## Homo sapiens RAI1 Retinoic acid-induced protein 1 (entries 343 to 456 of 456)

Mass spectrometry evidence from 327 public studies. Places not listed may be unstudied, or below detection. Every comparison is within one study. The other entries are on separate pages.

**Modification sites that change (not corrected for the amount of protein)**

K802 acetylation (Q7Z5J4): human HAP1 cells; MS-275 (3 µM, 24 h) vs untreated: 1.4-fold lower (n=3)
K833 acetylation (Q7Z5J4): human HAP1 cells; HDAC3 knockout with catalytically inactive HDAC3 vs wild type: 1.5-fold higher (n=3)
K988 acetylation (Q7Z5J4): human HAP1 cells; MS-275 (3 µM, 6 h) vs untreated: 1.4-fold higher (n=3)
K988 acetylation (Q7Z5J4): human HAP1 cells; MS-275 (3 µM, 24 h) vs untreated: 2.2-fold higher (n=3)
K988 acetylation (Q7Z5J4): human HAP1 cells; HDAC3 knockout with catalytically inactive HDAC3 vs wild type: 1.5-fold higher (n=3)
S1013 phosphorylation (Q7Z5J4): human BL-2 Burkitt lymphoma cells; 30 min anti-IgM stimulation vs unstimulated, both with DMSO solvent: 2.8-fold lower (n=2)
S1013 phosphorylation (Q7Z5J4): human PANC-1 pancreatic carcinoma cells; vvDD-IL2 vaccinia virus infection vs mock: 1.6-fold lower (n=4)
S1013 phosphorylation (Q7Z5J4): human SW-480 colorectal adenocarcinoma cells; LB-100 (4 µM, 12 h) vs untreated: 2.1-fold higher (n=4)
S1064 phosphorylation (Q7Z5J4): human BT-474 cells; 10% serum (10 min) vs untreated: 14-fold higher (n=4)
S1064 phosphorylation (Q7Z5J4): human cardiac myocytes (HCM) in culture; 10% serum (10 min) vs untreated: 15-fold higher (n=4)
S1064 phosphorylation (Q7Z5J4): human DLD-1 cells; 10% serum (10 min) vs untreated: 11-fold higher (n=4)
S1064 phosphorylation (Q7Z5J4): human HaCaT cells; 10% serum (10 min) vs untreated: 14-fold higher (n=4)
S1064 phosphorylation (Q7Z5J4): human MIA PaCa-2 cells; 10% serum (10 min) vs untreated: 5-fold higher (n=4)
S1064 phosphorylation (Q7Z5J4): human ML-1 cells; 10% serum (10 min) vs untreated: 5.4-fold higher (n=4)
S1064 phosphorylation (Q7Z5J4): human PANC-1 pancreatic carcinoma cells; vvDD-IL2 vaccinia virus infection vs mock: 1.4-fold higher (n=4)
S1064 phosphorylation (Q7Z5J4): human skin-derived mast cells cultured from skin; SCF (8 min) vs untreated: quantified only in SCF 8 min (n=3)
S1108 phosphorylation (Q7Z5J4): human OVCAR5 ovarian cancer cells; cisplatin for 24 h vs untreated, V5-CT45 cells: 2.1-fold higher (n=4)
S1122 phosphorylation (Q7Z5J4): human BT-474 cells; 10% serum (10 min) vs untreated: 2.1-fold lower (n=4)
S1122 phosphorylation (Q7Z5J4): human ML-1 cells; 10% serum (10 min) vs untreated: 15-fold lower (n=4)
S1122 phosphorylation (Q7Z5J4): human RPE-1 retinal pigment epithelial cells; DYRK1A(WT)-SFB overexpression vs parental: 2-fold lower (n=4)
S1122 phosphorylation (Q7Z5J4): human RPE-1 retinal pigment epithelial cells; kinase-dead DYRK1A(K188R)-SFB vs wild-type DYRK1A-SFB overexpression: 2-fold higher (n=4)
S1133 phosphorylation (Q7Z5J4): human NCI-H358 lung cancer cells; MRTX1257 (24 h) vs DMSO: 1.4-fold higher (n=4)
S1133 phosphorylation (Q7Z5J4): human PANC-1 pancreatic carcinoma cells; vvDD-IL2 vaccinia virus infection vs mock: 1.4-fold lower (n=4)
S1133 phosphorylation (Q7Z5J4): human pluripotent stem cells differentiating into cerebral organoids; 4 days vs 0 min of differentiation: 10-fold higher (n=4)
S1133 phosphorylation (Q7Z5J4): human pluripotent stem cells differentiating into cerebral organoids; 8 days vs 0 min of differentiation: 12-fold higher (n=4)
S1135 phosphorylation (Q7Z5J4): human PANC-1 pancreatic carcinoma cells; vvDD-IL2 vaccinia virus infection vs mock: 1.9-fold lower (n=4)
S117 phosphorylation (Q7Z5J4): human HaCaT cells; 10% serum (10 min) vs untreated: 5.6-fold higher (n=4)
S117 phosphorylation (Q7Z5J4): human ML-1 cells; 10% serum (10 min) vs untreated: 37-fold higher (n=4)
S1191 phosphorylation (Q7Z5J4): human retinal pigment epithelial cells; okadaic acid vs untreated: 1.4-fold lower (n=3)
S1191 phosphorylation (Q7Z5J4): human pluripotent stem cells differentiating into cerebral organoids; 1 day vs 0 min of differentiation: 1.9-fold higher (n=4)
S1191 phosphorylation (Q7Z5J4): human pluripotent stem cells differentiating into cerebral organoids; 4 days vs 0 min of differentiation: 5.1-fold higher (n=4)
S1191 phosphorylation (Q7Z5J4): human pluripotent stem cells differentiating into cerebral organoids; 8 days vs 0 min of differentiation: 5-fold higher (n=4)
S1192 phosphorylation (Q7Z5J4): human OVCAR5 ovarian cancer cells; cisplatin for 24 h vs untreated, V5-CT45 cells: 8-fold higher (n=4)
S1192 phosphorylation (Q7Z5J4): human retinal pigment epithelial cells; USP7 inhibitor (4 h) vs untreated: 1.3-fold lower (n=2)
S1192 phosphorylation (Q7Z5J4): human retinal pigment epithelial cells; okadaic acid vs untreated: 1.4-fold lower (n=3)
S1192 phosphorylation (Q7Z5J4): human RPE-1 retinal pigment epithelial cells; DYRK1A(WT)-SFB overexpression vs parental: 3.2-fold lower (n=4)
S1192 phosphorylation (Q7Z5J4): human RPE-1 retinal pigment epithelial cells; kinase-dead DYRK1A(K188R)-SFB vs wild-type DYRK1A-SFB overexpression: 3.2-fold higher (n=4)
S1192 phosphorylation (Q7Z5J4): human pluripotent stem cells differentiating into cerebral organoids; 4 days vs 0 min of differentiation: 5.8-fold higher (n=4)
S1192 phosphorylation (Q7Z5J4): human pluripotent stem cells differentiating into cerebral organoids; 8 days vs 0 min of differentiation: 5.8-fold higher (n=4)
S1226 phosphorylation (Q7Z5J4): human PANC-1 pancreatic carcinoma cells; vvDD-IL2 vaccinia virus infection vs mock: 1.3-fold lower (n=4)
S1247 phosphorylation (Q7Z5J4): human BL-2 Burkitt lymphoma cells; 30 min anti-IgM stimulation vs unstimulated, both with DMSO solvent: 2.3-fold higher (n=2)
S1247 phosphorylation (Q7Z5J4): human PANC-1 pancreatic carcinoma cells; vvDD-IL2 vaccinia virus infection vs mock: 1.7-fold higher (n=4)
S1266 phosphorylation (Q7Z5J4): human pluripotent stem cells differentiating into cerebral organoids; 1 day vs 0 min of differentiation: 1.9-fold higher (n=4)
S1266 phosphorylation (Q7Z5J4): human pluripotent stem cells differentiating into cerebral organoids; 4 days vs 0 min of differentiation: 4.6-fold higher (n=4)
S1266 phosphorylation (Q7Z5J4): human pluripotent stem cells differentiating into cerebral organoids; 8 days vs 0 min of differentiation: 6.1-fold higher (n=4)
S1311 phosphorylation (A0A1W2PQJ7): human skin-derived mast cells cultured from skin; SCF (8 min) vs untreated: 4.5-fold higher (n=3)
S1311 phosphorylation (A0A1W2PQJ7): human skin-derived mast cells cultured from skin; SCF (30 min) vs untreated: 7.2-fold higher (n=3)
S1311 phosphorylation (A0A1W2PQJ7): human skin-derived mast cells cultured from foreskin tissue; SCF (8 min) vs untreated: 4.5-fold higher (n=3)
S1311 phosphorylation (A0A1W2PQJ7): human skin-derived mast cells cultured from foreskin tissue; SCF (30 min) vs untreated: 7.2-fold higher (n=3)
S1338 phosphorylation (Q7Z5J4): human BL-2 Burkitt lymphoma cells; 30 min anti-IgM stimulation vs unstimulated, both with DMSO solvent: 1.6-fold lower (n=2)
S1338 phosphorylation (Q7Z5J4): human NCI-H358 lung cancer cells; MRTX1257 (24 h) vs DMSO: 1.5-fold lower (n=4)
S1338 phosphorylation (Q7Z5J4): human MIA PaCa-2 pancreatic cancer cells; MRTX1257 (24 h) vs DMSO: 2.1-fold lower (n=4)
S1338 phosphorylation (Q7Z5J4): human PANC-1 pancreatic carcinoma cells; vvDD-IL2 vaccinia virus infection vs mock: 1.9-fold lower (n=4)
S1352 phosphorylation (Q7Z5J4): human OVCAR5 ovarian cancer cells; cisplatin for 24 h vs untreated, V5-CT45 cells: 1.9-fold higher (n=4)
S1352 phosphorylation (Q7Z5J4): human pancreatic ductal adenocarcinoma cells; copanlisib plus subasumstat (24 h) vs vehicle control (24 h): 2-fold lower (n=3)
S1358 phosphorylation (Q7Z5J4): human BL-2 Burkitt lymphoma cells; 30 min anti-IgM stimulation vs unstimulated, both with DMSO solvent: 1.5-fold higher (n=2)
S1358 phosphorylation (Q7Z5J4): human cardiac myocytes (HCM) in culture; 10% serum (10 min) vs untreated: 2.7-fold higher (n=4)
S1358 phosphorylation (Q7Z5J4): human DLD-1 cells; 10% serum (10 min) vs untreated: 34-fold higher (n=4)
S1358 phosphorylation (Q7Z5J4): human MCF-7 breast cancer cells; FGF4 (1 h) vs untreated: 2.6-fold higher (n=3)
S1358 phosphorylation (Q7Z5J4): human ML-1 cells; 10% serum (10 min) vs untreated: 33-fold higher (n=4)
S1358 phosphorylation (Q7Z5J4): human PANC-1 pancreatic carcinoma cells; vvDD-IL2 vaccinia virus infection vs mock: 1.3-fold higher (n=4)
S1358 phosphorylation (Q7Z5J4): human SW-480 colorectal adenocarcinoma cells; LB-100 (4 µM, 12 h) vs untreated: 1.8-fold lower (n=4)
S1362 phosphorylation (Q7Z5J4): human BL-2 Burkitt lymphoma cells; 30 min anti-IgM stimulation vs unstimulated, both with DMSO solvent: 1.7-fold higher (n=2)
S1374 phosphorylation (Q7Z5J4): human Jurkat T cells; activation for 6 h vs unstimulated: 1.5-fold higher (n=3)
S1374 phosphorylation (Q7Z5J4): human OVCAR5 ovarian cancer cells; cisplatin for 24 h vs untreated, V5 control cells: 1.5-fold lower (n=4)
S1374 phosphorylation (Q7Z5J4): human OVCAR5 ovarian cancer cells; cisplatin for 24 h vs untreated, V5-CT45 cells: 2.4-fold lower (n=4)
S1374 phosphorylation (Q7Z5J4): human pluripotent stem cells differentiating into cerebral organoids; 4 days vs 0 min of differentiation: 2.8-fold higher (n=4)
S1374 phosphorylation (Q7Z5J4): human pluripotent stem cells differentiating into cerebral organoids; 8 days vs 0 min of differentiation: 3.2-fold higher (n=4)
S1374 phosphorylation (Q7Z5J4): human SW-480 colorectal adenocarcinoma cells; LB-100 (4 µM, 12 h) vs untreated: 1.6-fold lower (n=4)
S1431 phosphorylation (Q7Z5J4): human A549 cells; HBSS starvation (1 h) vs fed DMEM: 2-fold lower (n=6)
S1431 phosphorylation (Q7Z5J4): human PANC-1 pancreatic carcinoma cells; vvDD-IL2 vaccinia virus infection vs mock: 1.6-fold lower (n=4)
S1492 phosphorylation (Q7Z5J4): human pancreatic ductal adenocarcinoma cells; copanlisib plus subasumstat (24 h) vs vehicle control (24 h): 2.2-fold lower (n=3)
S1550 phosphorylation (Q7Z5J4): human MIA PaCa-2 pancreatic cancer cells; MRTX1257 (24 h) vs DMSO: 2.6-fold lower (n=4)
S1550 phosphorylation (Q7Z5J4): human PANC-1 pancreatic carcinoma cells; vvDD-IL2 vaccinia virus infection vs mock: 1.4-fold lower (n=4)
S1590 phosphorylation (Q7Z5J4): human retinal pigment epithelial cells; USP7 inhibitor (2 h) vs untreated: 1.8-fold higher (n=3)
S1590 phosphorylation (Q7Z5J4): human retinal pigment epithelial cells; USP7 inhibitor (4 h) vs untreated: 1.7-fold higher (n=2)
S1590 phosphorylation (Q7Z5J4): human retinal pigment epithelial cells; okadaic acid vs untreated: 1.6-fold higher (n=3)
S1616 phosphorylation (Q7Z5J4): human ML-1 cells; 10% serum (10 min) vs untreated: 3.5-fold lower (n=4)
S339 phosphorylation (Q7Z5J4): human OVCAR5 ovarian cancer cells; cisplatin for 24 h vs untreated, V5-CT45 cells: 3.4-fold higher (n=4)
S528 phosphorylation (Q7Z5J4): human pancreatic ductal adenocarcinoma cells; copanlisib plus subasumstat (24 h) vs vehicle control (24 h): 1.6-fold lower (n=3)
S571 phosphorylation (Q7Z5J4): human HaCaT cells; 10% serum (10 min) vs untreated: 2.5-fold higher (n=4)
S683 phosphorylation (Q7Z5J4): human NCI-H358 lung cancer cells; MRTX1257 (24 h) vs DMSO: 1.6-fold higher (n=4)
S805 phosphorylation (Q7Z5J4): human BL-2 Burkitt lymphoma cells; 30 min anti-IgM stimulation vs unstimulated, both with DMSO solvent: 1.3-fold lower (n=2)
S805 phosphorylation (Q7Z5J4): human HCT116 cells; Salmonella infection (30 min) vs uninfected: 1.5-fold higher (n=3)
S892 phosphorylation (Q7Z5J4): human NCI-H358 lung cancer cells; MRTX1257 (24 h) vs DMSO: 1.3-fold higher (n=4)
S892 phosphorylation (Q7Z5J4): human SU-DHL-4 cells; additional 10% serum (10 min) vs untreated: 2.9-fold higher (n=4)
S921 phosphorylation (Q7Z5J4): human NCI-H358 lung cancer cells; MRTX1257 (24 h) vs DMSO: 1.4-fold higher (n=4)
T1068 phosphorylation (Q7Z5J4): human BL-2 Burkitt lymphoma cells; 30 min anti-IgM stimulation vs unstimulated, both with DMSO solvent: 1.3-fold higher (n=2)
T1068 phosphorylation (Q7Z5J4): human BT-474 cells; 10% serum (10 min) vs untreated: 4-fold higher (n=4)
T1068 phosphorylation (Q7Z5J4): human cardiac myocytes (HCM) in culture; 10% serum (10 min) vs untreated: 2.1-fold higher (n=4)
T1068 phosphorylation (Q7Z5J4): human D425 medulloblastoma cells; bFGF (50 ng/ml, 5 min) vs PBS, both with DMSO pretreatment: 2.7-fold higher (n=3)
T1068 phosphorylation (Q7Z5J4): human D425 medulloblastoma cells; bFGF (50 ng/ml, 5 min) vs PBS, both with Prostetin pretreatment: 2.9-fold higher (n=3)
T1068 phosphorylation (Q7Z5J4): human DLD-1 cells; 10% serum (10 min) vs untreated: 7.8-fold higher (n=4)
T1068 phosphorylation (Q7Z5J4): human HaCaT cells; 10% serum (10 min) vs untreated: 5.6-fold higher (n=4)
T1068 phosphorylation (Q7Z5J4): human HepG2 cells; 10% serum (10 min) vs untreated: 3.5-fold higher (n=4)
T1068 phosphorylation (Q7Z5J4): human MIA PaCa-2 cells; 10% serum (10 min) vs untreated: 2-fold higher (n=4)
T1068 phosphorylation (Q7Z5J4): human ML-1 cells; 10% serum (10 min) vs untreated: 4.1-fold higher (n=4)
T1068 phosphorylation (Q7Z5J4): human OVCAR5 ovarian cancer cells; cisplatin for 24 h vs untreated, V5 control cells: 2.4-fold higher (n=4)
T1068 phosphorylation (Q7Z5J4): human OVCAR5 ovarian cancer cells; cisplatin for 24 h vs untreated, V5-CT45 cells: quantified only in CT45 cisplatin 24h (n=4)
T1068 phosphorylation (Q7Z5J4): human PANC-1 pancreatic carcinoma cells; vvDD-IL2 vaccinia virus infection vs mock: 1.3-fold higher (n=4)
T1068 phosphorylation (Q7Z5J4): human skin-derived mast cells cultured from skin; SCF (8 min) vs untreated: quantified only in SCF 8 min (n=3)
T1068 phosphorylation (Q7Z5J4): human WM239a melanoma cells stably expressing BRAF V600E; trametinib (1 µM, 2 h) vs DMSO: 7.3-fold lower (n=4)
T1136 phosphorylation (Q7Z5J4): human NCI-H358 lung cancer cells; MRTX1257 (24 h) vs DMSO: 2.1-fold lower (n=4)
T1136 phosphorylation (Q7Z5J4): human MIA PaCa-2 pancreatic cancer cells; MRTX1257 (24 h) vs DMSO: 2-fold lower (n=4)
T1136 phosphorylation (Q7Z5J4): human PANC-1 pancreatic carcinoma cells; vvDD-IL2 vaccinia virus infection vs mock: 1.7-fold lower (n=4)
T1136 phosphorylation (Q7Z5J4): human pancreatic ductal adenocarcinoma cells; copanlisib (24 h) vs vehicle control (24 h): 2.5-fold lower (n=3)
T1136 phosphorylation (Q7Z5J4): human pancreatic ductal adenocarcinoma cells; copanlisib plus subasumstat (24 h) vs vehicle control (24 h): 2.4-fold lower (n=3)
T1136 phosphorylation (Q7Z5J4): human RPE-1 retinal pigment epithelial cells; DYRK1A(WT)-SFB overexpression vs parental: 2.2-fold lower (n=4)
T1136 phosphorylation (Q7Z5J4): human RPE-1 retinal pigment epithelial cells; kinase-dead DYRK1A(K188R)-SFB vs wild-type DYRK1A-SFB overexpression: 2.3-fold higher (n=4)
T1136 phosphorylation (Q7Z5J4): human pluripotent stem cells differentiating into cerebral organoids; 1 day vs 0 min of differentiation: 1.7-fold higher (n=4)
T1136 phosphorylation (Q7Z5J4): human pluripotent stem cells differentiating into cerebral organoids; 4 days vs 0 min of differentiation: 5.1-fold higher (n=4)
T1136 phosphorylation (Q7Z5J4): human pluripotent stem cells differentiating into cerebral organoids; 8 days vs 0 min of differentiation: 4.6-fold higher (n=4)
T1297 phosphorylation (Q7Z5J4): human NCI-H358 lung cancer cells; MRTX1257 (24 h) vs DMSO: 1.8-fold lower (n=4)
T1476 phosphorylation (Q7Z5J4): human PANC-1 pancreatic carcinoma cells; vvDD-IL2 vaccinia virus infection vs mock: 1.7-fold lower (n=4)